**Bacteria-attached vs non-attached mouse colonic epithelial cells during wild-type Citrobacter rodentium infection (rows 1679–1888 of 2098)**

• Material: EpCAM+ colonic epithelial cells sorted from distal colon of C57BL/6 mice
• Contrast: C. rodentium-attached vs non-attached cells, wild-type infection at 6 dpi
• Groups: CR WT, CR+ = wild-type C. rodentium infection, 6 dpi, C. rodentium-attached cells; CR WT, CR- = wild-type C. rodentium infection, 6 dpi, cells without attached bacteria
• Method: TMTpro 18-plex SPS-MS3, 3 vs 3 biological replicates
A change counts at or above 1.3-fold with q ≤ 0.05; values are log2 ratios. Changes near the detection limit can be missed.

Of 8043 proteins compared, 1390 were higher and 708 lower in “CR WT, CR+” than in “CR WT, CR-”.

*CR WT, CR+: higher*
{"Gene": "Actc1", "Protein": "Actin, alpha cardiac muscle 1", "Matched species": "Mus musculus", "Log2 ratio": "+2.0"}
{"Gene": "ROD_40931", "Protein": "Uncharacterized protein", "Matched species": "Citrobacter rodentium", "Log2 ratio": "+1.9"}
{"Gene": "Slc10a2", "Protein": "Ileal sodium/bile acid cotransporter", "Matched species": "Mus musculus", "Log2 ratio": "+1.9"}
{"Gene": "tgt", "Protein": "Queuine tRNA-ribosyltransferase", "Matched species": "Citrobacter rodentium", "Log2 ratio": "+1.9"}
{"Gene": "ROD_00041", "Protein": "UPF0246 protein ROD_00041", "Matched species": "Citrobacter rodentium", "Log2 ratio": "+1.9"}
{"Gene": "ROD_41611", "Protein": "Putative exported protein", "Matched species": "Citrobacter rodentium", "Log2 ratio": "+1.9"}
{"Gene": "ROD_15801", "Protein": "GntR-family transcriptional regulator", "Matched species": "Citrobacter rodentium", "Log2 ratio": "+1.9"}
{"Gene": "potA", "Protein": "Spermidine/putrescine import ATP-binding protein PotA", "Matched species": "Citrobacter rodentium", "Log2 ratio": "+1.9"}
{"Gene": "argA", "Protein": "Amino-acid acetyltransferase", "Matched species": "Citrobacter rodentium", "Log2 ratio": "+1.9"}
{"Gene": "truB", "Protein": "tRNA pseudouridine synthase B", "Matched species": "Citrobacter rodentium", "Log2 ratio": "+1.8"}
{"Gene": "Fga", "Protein": "Fibrinogen alpha chain", "Matched species": "Mus musculus", "Log2 ratio": "+1.8"}
{"Gene": "lolD", "Protein": "Lipoprotein-releasing system ATP-binding protein LolD", "Matched species": "Citrobacter rodentium", "Log2 ratio": "+1.8"}
{"Gene": "F12", "Protein": "Coagulation factor XII", "Matched species": "Mus musculus", "Log2 ratio": "+1.8"}
{"Gene": "torY", "Protein": "Cytochrome c-type protein", "Matched species": "Citrobacter rodentium", "Log2 ratio": "+1.8"}
{"Gene": "Efemp1", "Protein": "EGF-containing fibulin-like extracellular matrix protein 1", "Matched species": "Mus musculus", "Log2 ratio": "+1.8"}
{"Gene": "Ehd2", "Protein": "EH domain-containing protein 2", "Matched species": "Mus musculus", "Log2 ratio": "+1.8"}
{"Gene": "Myh11", "Protein": "Myosin-11", "Matched species": "Mus musculus", "Log2 ratio": "+1.8"}
{"Gene": "acnA", "Protein": "Aconitate hydratase", "Matched species": "Citrobacter rodentium", "Log2 ratio": "+1.8"}
{"Gene": "ecfE", "Protein": "Zinc metalloprotease", "Matched species": "Citrobacter rodentium", "Log2 ratio": "+1.7"}
{"Gene": "F2", "Protein": "Prothrombin", "Matched species": "Mus musculus", "Log2 ratio": "+1.7"}
{"Gene": "ROD_15291", "Protein": "Creatininase", "Matched species": "Citrobacter rodentium", "Log2 ratio": "+1.7"}
{"Gene": "Dcn", "Protein": "Decorin", "Matched species": "Mus musculus", "Log2 ratio": "+1.7"}
{"Gene": "rfbB", "Protein": "dTDP-glucose 4,6-dehydratase", "Matched species": "Citrobacter rodentium", "Log2 ratio": "+1.7"}
{"Gene": "glnG", "Protein": "DNA-binding transcriptional regulator NtrC", "Matched species": "Citrobacter rodentium", "Log2 ratio": "+1.7"}
{"Gene": "Vtn", "Protein": "Vitronectin", "Matched species": "Mus musculus", "Log2 ratio": "+1.7"}
{"Gene": "Cnn1", "Protein": "Calponin-1", "Matched species": "Mus musculus", "Log2 ratio": "+1.7"}
{"Gene": "ROD_p1251", "Protein": "Putative serine protease autotransporter", "Matched species": "Citrobacter rodentium", "Log2 ratio": "+1.7"}
{"Gene": "Fgb", "Protein": "Fibrinogen beta chain", "Matched species": "Mus musculus", "Log2 ratio": "+1.6"}
{"Gene": "Col14a1", "Protein": "Collagen alpha-1(XIV) chain", "Matched species": "Mus musculus", "Log2 ratio": "+1.6"}
{"Gene": "Pgm5", "Protein": "Phosphoglucomutase-like protein 5", "Matched species": "Mus musculus", "Log2 ratio": "+1.6"}
{"Gene": "fur", "Protein": "Ferric uptake regulation protein", "Matched species": "Citrobacter rodentium", "Log2 ratio": "+1.6"}
{"Gene": "Efemp2", "Protein": "EGF-containing fibulin-like extracellular matrix protein 2", "Matched species": "Mus musculus", "Log2 ratio": "+1.6"}
{"Gene": "solA", "Protein": "N-methyl-L-tryptophan oxidase", "Matched species": "Citrobacter rodentium", "Log2 ratio": "+1.6"}
{"Gene": "ROD_35941", "Protein": "Putative membrane protein", "Matched species": "Citrobacter rodentium", "Log2 ratio": "+1.6"}
{"Gene": "pdxH", "Protein": "Pyridoxine/pyridoxamine 5'-phosphate oxidase", "Matched species": "Citrobacter rodentium", "Log2 ratio": "+1.6"}
{"Gene": "Clca1", "Protein": "Calcium-activated chloride channel regulator 1", "Matched species": "Mus musculus", "Log2 ratio": "+1.6"}
{"Gene": "Prss2", "Protein": "Anionic trypsin-2", "Matched species": "Mus musculus", "Log2 ratio": "+1.6"}
{"Gene": "Itih1", "Protein": "Inter-alpha-trypsin inhibitor heavy chain H1", "Matched species": "Mus musculus", "Log2 ratio": "+1.6"}
{"Gene": "Col3a1", "Protein": "Collagen alpha-1(III) chain", "Matched species": "Mus musculus", "Log2 ratio": "+1.6"}
{"Gene": "Cav1", "Protein": "Caveolin-1", "Matched species": "Mus musculus", "Log2 ratio": "+1.6"}
{"Gene": "ROD_26621", "Protein": "CinA-like protein", "Matched species": "Citrobacter rodentium", "Log2 ratio": "+1.6"}
{"Gene": "ROD_33061", "Protein": "Oxo-acid lyase", "Matched species": "Citrobacter rodentium", "Log2 ratio": "+1.6"}
{"Gene": "Plg", "Protein": "Plasminogen", "Matched species": "Mus musculus", "Log2 ratio": "+1.6"}
{"Gene": "Fbln1", "Protein": "Fibulin-1", "Matched species": "Mus musculus", "Log2 ratio": "+1.5"}
{"Gene": "pspF", "Protein": "Psp operon transcriptional activator", "Matched species": "Citrobacter rodentium", "Log2 ratio": "+1.5"}
{"Gene": "Rab3b", "Protein": "Ras-related protein Rab-3B", "Matched species": "Mus musculus", "Log2 ratio": "+1.5"}
{"Gene": "Slco2a1", "Protein": "Solute carrier organic anion transporter family member 2A1", "Matched species": "Mus musculus", "Log2 ratio": "+1.5"}
{"Gene": "ROD_43861", "Protein": "Putative oxidoreductase", "Matched species": "Citrobacter rodentium", "Log2 ratio": "+1.5"}
{"Gene": "Serpinf2", "Protein": "Alpha-2-antiplasmin", "Matched species": "Mus musculus", "Log2 ratio": "+1.5"}
{"Gene": "Cyp2d9", "Protein": "Cytochrome P450 2D9", "Matched species": "Mus musculus", "Log2 ratio": "+1.4"}
{"Gene": "Cldn4", "Protein": "Claudin-4", "Matched species": "Mus musculus", "Log2 ratio": "+1.4"}
{"Gene": "Ckm", "Protein": "Creatine kinase M-type", "Matched species": "Mus musculus", "Log2 ratio": "+1.4"}
{"Gene": "Fosb", "Protein": "Protein FosB", "Matched species": "Mus musculus", "Log2 ratio": "+1.4"}
{"Gene": "Fermt3", "Protein": "Fermitin family homolog 3", "Matched species": "Mus musculus", "Log2 ratio": "+1.4"}
{"Gene": "ispF", "Protein": "2-C-methyl-D-erythritol 2,4-cyclodiphosphate synthase", "Matched species": "Citrobacter rodentium", "Log2 ratio": "+1.4"}
{"Gene": "Mylk", "Protein": "Myosin light chain kinase, smooth muscle", "Matched species": "Mus musculus", "Log2 ratio": "+1.4"}
{"Gene": "Kng1", "Protein": "Kininogen-1", "Matched species": "Mus musculus", "Log2 ratio": "+1.4"}
{"Gene": "Col1a2", "Protein": "Collagen alpha-2(I) chain", "Matched species": "Mus musculus", "Log2 ratio": "+1.4"}
{"Gene": "fruR", "Protein": "Catabolite repressor/activator", "Matched species": "Citrobacter rodentium", "Log2 ratio": "+1.3"}
{"Gene": "Slc34a2", "Protein": "Sodium-dependent phosphate transport protein 2B", "Matched species": "Mus musculus", "Log2 ratio": "+1.3"}
{"Gene": "Csrp1", "Protein": "Cysteine and glycine-rich protein 1", "Matched species": "Mus musculus", "Log2 ratio": "+1.3"}
{"Gene": "Dpysl3", "Protein": "Dihydropyrimidinase-related protein 3", "Matched species": "Mus musculus", "Log2 ratio": "+1.3"}
{"Gene": "Myl9", "Protein": "Myosin regulatory light polypeptide 9", "Matched species": "Mus musculus", "Log2 ratio": "+1.3"}
{"Gene": "Sparcl1", "Protein": "SPARC-like protein 1", "Matched species": "Mus musculus", "Log2 ratio": "+1.3"}
{"Gene": "Ube2z", "Protein": "Ubiquitin-conjugating enzyme E2 Z", "Matched species": "Mus musculus", "Log2 ratio": "+1.3"}
{"Gene": "Mlph", "Protein": "Melanophilin", "Matched species": "Mus musculus", "Log2 ratio": "+1.3"}
{"Gene": "Slpi", "Protein": "Antileukoproteinase", "Matched species": "Mus musculus", "Log2 ratio": "+1.3"}
{"Gene": "Pzp", "Protein": "Pregnancy zone protein", "Matched species": "Mus musculus", "Log2 ratio": "+1.3"}
{"Gene": "Muc2", "Protein": "Mucin-2", "Matched species": "Mus musculus", "Log2 ratio": "+1.3"}
{"Gene": "Fyb2", "Protein": "FYN-binding protein 2", "Matched species": "Mus musculus", "Log2 ratio": "+1.3"}
{"Gene": "Bnip5", "Protein": "Protein BNIP5", "Matched species": "Mus musculus", "Log2 ratio": "+1.3"}
{"Gene": "Hspb1", "Protein": "Heat shock protein beta-1", "Matched species": "Mus musculus", "Log2 ratio": "+1.3"}
{"Gene": "Mug1", "Protein": "Murinoglobulin-1", "Matched species": "Mus musculus", "Log2 ratio": "+1.2"}
{"Gene": "P4ha1", "Protein": "Prolyl 4-hydroxylase subunit alpha-1", "Matched species": "Mus musculus", "Log2 ratio": "+1.2"}
{"Gene": "Abo", "Protein": "Histo-blood group ABO system transferase", "Matched species": "Mus musculus", "Log2 ratio": "+1.2"}
{"Gene": "Myzap", "Protein": "Myocardial zonula adherens protein", "Matched species": "Mus musculus", "Log2 ratio": "+1.2"}
{"Gene": "Abhd2", "Protein": "Monoacylglycerol lipase ABHD2", "Matched species": "Mus musculus", "Log2 ratio": "+1.2"}
{"Gene": "Pdlim2", "Protein": "PDZ and LIM domain protein 2", "Matched species": "Mus musculus", "Log2 ratio": "+1.2"}
{"Gene": "Irf6", "Protein": "Interferon regulatory factor 6", "Matched species": "Mus musculus", "Log2 ratio": "+1.2"}
{"Gene": "Pdlim3", "Protein": "PDZ and LIM domain protein 3", "Matched species": "Mus musculus", "Log2 ratio": "+1.2"}
{"Gene": "Gcnt1", "Protein": "Beta-1,3-galactosyl-O-glycosyl-glycoprotein beta-1,6-N-acetylglucosaminyltransferase", "Matched species": "Mus musculus", "Log2 ratio": "+1.2"}
{"Gene": "Aqp8", "Protein": "Aquaporin-8", "Matched species": "Mus musculus", "Log2 ratio": "+1.2"}
{"Gene": "Atp12a", "Protein": "Potassium-transporting ATPase alpha chain 2", "Matched species": "Mus musculus", "Log2 ratio": "+1.2"}
{"Gene": "Lum", "Protein": "Lumican", "Matched species": "Mus musculus", "Log2 ratio": "+1.1"}
{"Gene": "Suox", "Protein": "Sulfite oxidase, mitochondrial", "Matched species": "Mus musculus", "Log2 ratio": "+1.1"}
{"Gene": "Pla2g4f", "Protein": "Cytosolic phospholipase A2 zeta", "Matched species": "Mus musculus", "Log2 ratio": "+1.1"}
{"Gene": "Lamc2", "Protein": "Laminin subunit gamma-2", "Matched species": "Mus musculus", "Log2 ratio": "+1.1"}
{"Gene": "Hmgcr", "Protein": "3-hydroxy-3-methylglutaryl-coenzyme A reductase", "Matched species": "Mus musculus", "Log2 ratio": "+1.1"}
{"Gene": "Abca1", "Protein": "Phospholipid-transporting ATPase ABCA1", "Matched species": "Mus musculus", "Log2 ratio": "+1.1"}
{"Gene": "St6gal1", "Protein": "Beta-galactoside alpha-2,6-sialyltransferase 1", "Matched species": "Mus musculus", "Log2 ratio": "+1.1"}
{"Gene": "Bcas1", "Protein": "Breast carcinoma-amplified sequence 1 homolog", "Matched species": "Mus musculus", "Log2 ratio": "+1.1"}
{"Gene": "Prag1", "Protein": "Inactive tyrosine-protein kinase PRAG1", "Matched species": "Mus musculus", "Log2 ratio": "+1.1"}
{"Gene": "R3hdm4", "Protein": "R3H domain-containing protein 4", "Matched species": "Mus musculus", "Log2 ratio": "+1.1"}
{"Gene": "Ifrd1", "Protein": "Interferon-related developmental regulator 1", "Matched species": "Mus musculus", "Log2 ratio": "+1.1"}
{"Gene": "Fn1", "Protein": "Fibronectin", "Matched species": "Mus musculus", "Log2 ratio": "+1.1"}
{"Gene": "Rhoc", "Protein": "Rho-related GTP-binding protein RhoC", "Matched species": "Mus musculus", "Log2 ratio": "+1.1"}
{"Gene": "Ak4", "Protein": "Adenylate kinase 4, mitochondrial", "Matched species": "Mus musculus", "Log2 ratio": "+1.1"}
{"Gene": "Flnc", "Protein": "Filamin-C", "Matched species": "Mus musculus", "Log2 ratio": "+1.1"}
{"Gene": "Gdpd2", "Protein": "Glycerophosphoinositol inositolphosphodiesterase GDPD2", "Matched species": "Mus musculus", "Log2 ratio": "+1.1"}
{"Gene": "Aebp1", "Protein": "Adipocyte enhancer-binding protein 1", "Matched species": "Mus musculus", "Log2 ratio": "+1.1"}
{"Gene": "Apoa4", "Protein": "Apolipoprotein A-IV", "Matched species": "Mus musculus", "Log2 ratio": "+1.1"}
{"Gene": "Syne3", "Protein": "Nesprin-3", "Matched species": "Mus musculus", "Log2 ratio": "+1.1"}
{"Gene": "Rep15", "Protein": "Rab15 effector protein", "Matched species": "Mus musculus", "Log2 ratio": "+1.1"}
{"Gene": "Smtn", "Protein": "Smoothelin", "Matched species": "Mus musculus", "Log2 ratio": "+1.1"}
{"Gene": "Hmox1", "Protein": "Heme oxygenase 1", "Matched species": "Mus musculus", "Log2 ratio": "+1.1"}
{"Gene": "Cyp2d10", "Protein": "Cytochrome P450 2D10", "Matched species": "Mus musculus", "Log2 ratio": "+1.1"}
{"Gene": "Zg16", "Protein": "Zymogen granule membrane protein 16", "Matched species": "Mus musculus", "Log2 ratio": "+1.1"}
{"Gene": "Col12a1", "Protein": "Collagen alpha-1(XII) chain", "Matched species": "Mus musculus", "Log2 ratio": "+1.1"}
{"Gene": "Gde1", "Protein": "Glycerophosphodiester phosphodiesterase 1", "Matched species": "Mus musculus", "Log2 ratio": "+1.0"}
{"Gene": "Fxyd4", "Protein": "FXYD domain-containing ion transport regulator 4", "Matched species": "Mus musculus", "Log2 ratio": "+1.0"}
{"Gene": "Irf2bpl", "Protein": "Probable E3 ubiquitin-protein ligase IRF2BPL", "Matched species": "Mus musculus", "Log2 ratio": "+1.0"}
{"Gene": "Map7d1", "Protein": "MAP7 domain-containing protein 1", "Matched species": "Mus musculus", "Log2 ratio": "+1.0"}
{"Gene": "ROD_45421", "Protein": "Putative transferase", "Matched species": "Citrobacter rodentium", "Log2 ratio": "+1.0"}
{"Gene": "Saa1", "Protein": "Serum amyloid A-1 protein", "Matched species": "Mus musculus", "Log2 ratio": "+1.0"}
{"Gene": "Gcnt3", "Protein": "Beta-1,3-galactosyl-O-glycosyl-glycoprotein beta-1,6-N-acetylglucosaminyltransferase 3", "Matched species": "Mus musculus", "Log2 ratio": "+1.0"}
{"Gene": "Pank3", "Protein": "Pantothenate kinase 3", "Matched species": "Mus musculus", "Log2 ratio": "+1.0"}
{"Gene": "Serpind1", "Protein": "Heparin cofactor 2", "Matched species": "Mus musculus", "Log2 ratio": "+1.0"}
{"Gene": "Plin2", "Protein": "Perilipin-2", "Matched species": "Mus musculus", "Log2 ratio": "+1.0"}
{"Gene": "Slc3a1", "Protein": "Amino acid transporter heavy chain SLC3A1", "Matched species": "Mus musculus", "Log2 ratio": "+1.0"}
{"Gene": "Arrdc4", "Protein": "Arrestin domain-containing protein 4", "Matched species": "Mus musculus", "Log2 ratio": "+1.0"}
{"Gene": "Lama3", "Protein": "Laminin subunit alpha-3", "Matched species": "Mus musculus", "Log2 ratio": "+1.0"}
{"Gene": "Phospho1", "Protein": "Phosphoethanolamine/phosphocholine phosphatase", "Matched species": "Mus musculus", "Log2 ratio": "+1.0"}
{"Gene": "Tprn", "Protein": "Taperin", "Matched species": "Mus musculus", "Log2 ratio": "+1.0"}
{"Gene": "Itgb6", "Protein": "Integrin beta-6", "Matched species": "Mus musculus", "Log2 ratio": "+1.0"}
{"Gene": "Slc16a3", "Protein": "Monocarboxylate transporter 4", "Matched species": "Mus musculus", "Log2 ratio": "+1.0"}
{"Gene": "Gbp7", "Protein": "Guanylate-binding protein 7", "Matched species": "Mus musculus", "Log2 ratio": "+1.0"}
{"Gene": "Cpm", "Protein": "Carboxypeptidase M", "Matched species": "Mus musculus", "Log2 ratio": "+1.0"}
{"Gene": "Lcp1", "Protein": "Plastin-2", "Matched species": "Mus musculus", "Log2 ratio": "+1.0"}
{"Gene": "Kiaa1671", "Protein": "Uncharacterized protein KIAA1671", "Matched species": "Mus musculus", "Log2 ratio": "+1.0"}
{"Gene": "Gfer", "Protein": "FAD-linked sulfhydryl oxidase ALR", "Matched species": "Mus musculus", "Log2 ratio": "+0.9"}
{"Gene": "Gal3st2", "Protein": "Galactose-3-O-sulfotransferase 2", "Matched species": "Mus musculus", "Log2 ratio": "+0.9"}
{"Gene": "Ldb3", "Protein": "LIM domain-binding protein 3", "Matched species": "Mus musculus", "Log2 ratio": "+0.9"}
{"Gene": "Sar1b", "Protein": "Small COPII coat GTPase SAR1B", "Matched species": "Mus musculus", "Log2 ratio": "+0.9"}
{"Gene": "Cyp2d11", "Protein": "Cytochrome P450 2D11", "Matched species": "Mus musculus", "Log2 ratio": "+0.9"}
{"Gene": "Slc2a5", "Protein": "Solute carrier family 2, facilitated glucose transporter member 5", "Matched species": "Mus musculus", "Log2 ratio": "+0.9"}
{"Gene": "Tgfbi", "Protein": "Transforming growth factor-beta-induced protein ig-h3", "Matched species": "Mus musculus", "Log2 ratio": "+0.9"}
{"Gene": "Clu", "Protein": "Clusterin", "Matched species": "Mus musculus", "Log2 ratio": "+0.9"}
{"Gene": "Areg", "Protein": "Amphiregulin", "Matched species": "Mus musculus", "Log2 ratio": "+0.9"}
{"Gene": "Serpina1a", "Protein": "Alpha-1-antitrypsin 1-1", "Matched species": "Mus musculus", "Log2 ratio": "+0.9"}
{"Gene": "Rpsa", "Protein": "Small ribosomal subunit protein uS2", "Matched species": "Mus musculus", "Log2 ratio": "+0.9"}
{"Gene": "Ahsg", "Protein": "Alpha-2-HS-glycoprotein", "Matched species": "Mus musculus", "Log2 ratio": "+0.9"}
{"Gene": "Ca4", "Protein": "Carbonic anhydrase 4", "Matched species": "Mus musculus", "Log2 ratio": "+0.9"}
{"Gene": "Ubtd1", "Protein": "Ubiquitin domain-containing protein 1", "Matched species": "Mus musculus", "Log2 ratio": "+0.9"}
{"Gene": "ROD_33371", "Protein": "Putative type I restriction modification system HsdS component", "Matched species": "Citrobacter rodentium", "Log2 ratio": "+0.9"}
{"Gene": "Cyp3a13", "Protein": "Cytochrome P450 3A13", "Matched species": "Mus musculus", "Log2 ratio": "+0.9"}
{"Gene": "Clca4a", "Protein": "Calcium-activated chloride channel regulator 4A", "Matched species": "Mus musculus", "Log2 ratio": "+0.9"}
{"Gene": "Ckmt1", "Protein": "Creatine kinase U-type, mitochondrial", "Matched species": "Mus musculus", "Log2 ratio": "+0.9"}
{"Gene": "Parva", "Protein": "Alpha-parvin", "Matched species": "Mus musculus", "Log2 ratio": "+0.9"}
{"Gene": "Skap2", "Protein": "Src kinase-associated phosphoprotein 2", "Matched species": "Mus musculus", "Log2 ratio": "+0.9"}
{"Gene": "Serpina3k", "Protein": "Serine protease inhibitor A3K", "Matched species": "Mus musculus", "Log2 ratio": "+0.9"}
{"Gene": "Spire2", "Protein": "Protein spire homolog 2", "Matched species": "Mus musculus", "Log2 ratio": "+0.9"}
{"Gene": "Pon1", "Protein": "Serum paraoxonase/arylesterase 1", "Matched species": "Mus musculus", "Log2 ratio": "+0.9"}
{"Gene": "Marchf3", "Protein": "E3 ubiquitin-protein ligase MARCHF3", "Matched species": "Mus musculus", "Log2 ratio": "+0.9"}
{"Gene": "Krt20", "Protein": "Keratin, type I cytoskeletal 20", "Matched species": "Mus musculus", "Log2 ratio": "+0.9"}
{"Gene": "Med15", "Protein": "Mediator of RNA polymerase II transcription subunit 15", "Matched species": "Mus musculus", "Log2 ratio": "+0.9"}
{"Gene": "Ecm1", "Protein": "Extracellular matrix protein 1", "Matched species": "Mus musculus", "Log2 ratio": "+0.9"}
{"Gene": "Rmdn1", "Protein": "Regulator of microtubule dynamics protein 1", "Matched species": "Mus musculus", "Log2 ratio": "+0.8"}
{"Gene": "Hrg", "Protein": "Histidine-rich glycoprotein", "Matched species": "Mus musculus", "Log2 ratio": "+0.8"}
{"Gene": "Scin", "Protein": "Scinderin", "Matched species": "Mus musculus", "Log2 ratio": "+0.8"}
{"Gene": "Ak2", "Protein": "Adenylate kinase 2, mitochondrial", "Matched species": "Mus musculus", "Log2 ratio": "+0.8"}
{"Gene": "Bgn", "Protein": "Biglycan", "Matched species": "Mus musculus", "Log2 ratio": "+0.8"}
{"Gene": "Flna", "Protein": "Filamin-A", "Matched species": "Mus musculus", "Log2 ratio": "+0.8"}
{"Gene": "Samhd1", "Protein": "Deoxynucleoside triphosphate triphosphohydrolase SAMHD1", "Matched species": "Mus musculus", "Log2 ratio": "+0.8"}
{"Gene": "Txnip", "Protein": "Thioredoxin-interacting protein", "Matched species": "Mus musculus", "Log2 ratio": "+0.8"}
{"Gene": "Rab31", "Protein": "Ras-related protein Rab-31", "Matched species": "Mus musculus", "Log2 ratio": "+0.8"}
{"Gene": "Uba5", "Protein": "Ubiquitin-like modifier-activating enzyme 5", "Matched species": "Mus musculus", "Log2 ratio": "+0.8"}
{"Gene": "Cd55", "Protein": "Complement decay-accelerating factor, GPI-anchored", "Matched species": "Mus musculus", "Log2 ratio": "+0.8"}
{"Gene": "Neurl3", "Protein": "E3 ubiquitin-protein ligase NEURL3", "Matched species": "Mus musculus", "Log2 ratio": "+0.8"}
{"Gene": "Gramd2b", "Protein": "GRAM domain-containing protein 2B", "Matched species": "Mus musculus", "Log2 ratio": "+0.8"}
{"Gene": "Lamb3", "Protein": "Laminin subunit beta-3", "Matched species": "Mus musculus", "Log2 ratio": "+0.8"}
{"Gene": "Naa50", "Protein": "N-alpha-acetyltransferase 50", "Matched species": "Mus musculus", "Log2 ratio": "+0.8"}
{"Gene": "Plekhg6", "Protein": "Pleckstrin homology domain-containing family G member 6", "Matched species": "Mus musculus", "Log2 ratio": "+0.8"}
{"Gene": "Serpinh1", "Protein": "Serpin H1", "Matched species": "Mus musculus", "Log2 ratio": "+0.8"}
{"Gene": "Qsox1", "Protein": "Sulfhydryl oxidase 1", "Matched species": "Mus musculus", "Log2 ratio": "+0.8"}
{"Gene": "Tmem43", "Protein": "Transmembrane protein 43", "Matched species": "Mus musculus", "Log2 ratio": "+0.8"}
{"Gene": "Ly6c1", "Protein": "Lymphocyte antigen 6C1", "Matched species": "Mus musculus", "Log2 ratio": "+0.8"}
{"Gene": "Slc7a9", "Protein": "b(0,+)-type amino acid transporter 1", "Matched species": "Mus musculus", "Log2 ratio": "+0.8"}
{"Gene": "Clmn", "Protein": "Calmin", "Matched species": "Mus musculus", "Log2 ratio": "+0.8"}
{"Gene": "Apoh", "Protein": "Beta-2-glycoprotein 1", "Matched species": "Mus musculus", "Log2 ratio": "+0.8"}
{"Gene": "Tm4sf20", "Protein": "Transmembrane 4 L6 family member 20", "Matched species": "Mus musculus", "Log2 ratio": "+0.8"}
{"Gene": "Unc5b", "Protein": "Netrin receptor UNC5B", "Matched species": "Mus musculus", "Log2 ratio": "+0.8"}
{"Gene": "Cttn", "Protein": "Src substrate cortactin", "Matched species": "Mus musculus", "Log2 ratio": "+0.8"}
{"Gene": "Rflnb", "Protein": "Refilin-B", "Matched species": "Mus musculus", "Log2 ratio": "+0.8"}
{"Gene": "Tgm2", "Protein": "Protein-glutamine gamma-glutamyltransferase 2", "Matched species": "Mus musculus", "Log2 ratio": "+0.8"}
{"Gene": "Coro1a", "Protein": "Coronin-1A", "Matched species": "Mus musculus", "Log2 ratio": "+0.8"}
{"Gene": "Nt5e", "Protein": "5'-nucleotidase", "Matched species": "Mus musculus", "Log2 ratio": "+0.8"}
{"Gene": "Farsa", "Protein": "Phenylalanine--tRNA ligase alpha subunit", "Matched species": "Mus musculus", "Log2 ratio": "+0.8"}
{"Gene": "Hkdc1", "Protein": "Hexokinase HKDC1", "Matched species": "Mus musculus", "Log2 ratio": "+0.8"}
{"Gene": "Ptpn11", "Protein": "Tyrosine-protein phosphatase non-receptor type 11", "Matched species": "Mus musculus", "Log2 ratio": "+0.8"}
{"Gene": "Plec", "Protein": "Plectin", "Matched species": "Mus musculus", "Log2 ratio": "+0.8"}
{"Gene": "Prom1", "Protein": "Prominin-1", "Matched species": "Mus musculus", "Log2 ratio": "+0.8"}
{"Gene": "macB", "Protein": "Macrolide export ATP-binding/permease protein", "Matched species": "Citrobacter rodentium", "Log2 ratio": "+0.8"}
{"Gene": "Ccdc68", "Protein": "Coiled-coil domain-containing protein 68", "Matched species": "Mus musculus", "Log2 ratio": "+0.8"}
{"Gene": "Gprc5a", "Protein": "Retinoic acid-induced protein 3", "Matched species": "Mus musculus", "Log2 ratio": "+0.8"}
{"Gene": "Lrrfip1", "Protein": "Leucine-rich repeat flightless-interacting protein 1", "Matched species": "Mus musculus", "Log2 ratio": "+0.8"}
{"Gene": "Aifm2", "Protein": "Ferroptosis suppressor protein 1", "Matched species": "Mus musculus", "Log2 ratio": "+0.7"}
{"Gene": "Ugdh", "Protein": "UDP-glucose 6-dehydrogenase", "Matched species": "Mus musculus", "Log2 ratio": "+0.7"}
{"Gene": "Irf1", "Protein": "Interferon regulatory factor 1", "Matched species": "Mus musculus", "Log2 ratio": "+0.7"}
{"Gene": "Hspa12a", "Protein": "Heat shock 70 kDa protein 12A", "Matched species": "Mus musculus", "Log2 ratio": "+0.7"}
{"Gene": "Vat1", "Protein": "Synaptic vesicle membrane protein VAT-1 homolog", "Matched species": "Mus musculus", "Log2 ratio": "+0.7"}
{"Gene": "Zfp36l1", "Protein": "mRNA decay activator protein ZFP36L1", "Matched species": "Mus musculus", "Log2 ratio": "+0.7"}
{"Gene": "Dhrs9", "Protein": "Dehydrogenase/reductase SDR family member 9", "Matched species": "Mus musculus", "Log2 ratio": "+0.7"}
{"Gene": "Lgmn", "Protein": "Legumain", "Matched species": "Mus musculus", "Log2 ratio": "+0.7"}
{"Gene": "Ablim1", "Protein": "Actin-binding LIM protein 1", "Matched species": "Mus musculus", "Log2 ratio": "+0.7"}
{"Gene": "Atxn10", "Protein": "Ataxin-10", "Matched species": "Mus musculus", "Log2 ratio": "+0.7"}
{"Gene": "Gmds", "Protein": "GDP-mannose 4,6 dehydratase", "Matched species": "Mus musculus", "Log2 ratio": "+0.7"}
{"Gene": "Trpv3", "Protein": "Transient receptor potential cation channel subfamily V member 3", "Matched species": "Mus musculus", "Log2 ratio": "+0.7"}
{"Gene": "Spats2l", "Protein": "SPATS2-like protein", "Matched species": "Mus musculus", "Log2 ratio": "+0.7"}
{"Gene": "Frmd4b", "Protein": "FERM domain-containing protein 4B", "Matched species": "Mus musculus", "Log2 ratio": "+0.7"}
{"Gene": "Dnm2", "Protein": "Dynamin-2", "Matched species": "Mus musculus", "Log2 ratio": "+0.7"}